TENT5C proximity labelling in ex vivo differentiated mouse fetal liver erythroblasts: Tent5c-EGFP knock-in versus wild-type background

TENT5C is a cytoplasmic poly(A) polymerase that lengthens the poly(A) tails of mRNAs. In erythroid cells it is thought to support globin production. Erythroblasts from mouse fetal liver were differentiated outside the body and given an anti-EGFP nanobody fused to the TurboID biotin ligase, which labels proteins lying close to any EGFP-tagged protein. Cells carrying EGFP on endogenous TENT5C were compared with wild-type cells that have no EGFP target, so anything enriched over wild type should sit near TENT5C.

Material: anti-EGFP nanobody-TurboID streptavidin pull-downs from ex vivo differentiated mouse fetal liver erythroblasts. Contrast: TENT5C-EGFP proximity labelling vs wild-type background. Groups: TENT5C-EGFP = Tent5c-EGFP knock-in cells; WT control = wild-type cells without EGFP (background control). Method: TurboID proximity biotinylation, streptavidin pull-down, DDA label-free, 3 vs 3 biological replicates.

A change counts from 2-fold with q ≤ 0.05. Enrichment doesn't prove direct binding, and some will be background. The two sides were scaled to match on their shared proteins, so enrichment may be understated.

Of 754 proteins tested, 1 was enriched.

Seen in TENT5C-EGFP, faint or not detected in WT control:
- Terminal nucleotidyltransferase 5C (Tent5c/Tent5b)  3/3 replicates

Across the proteins tested, TENT5C itself was the one protein that passed the test for enrichment in the knock-in pull-downs over wild type, and it was not detected in the wild-type samples. That confirms the bait was captured. No proximal partner passed this strict test, though that does not rule out enrichment below it. The comparison rests on spectral counts, which are a coarse measure and can miss modest enrichment of weak or transient neighbours.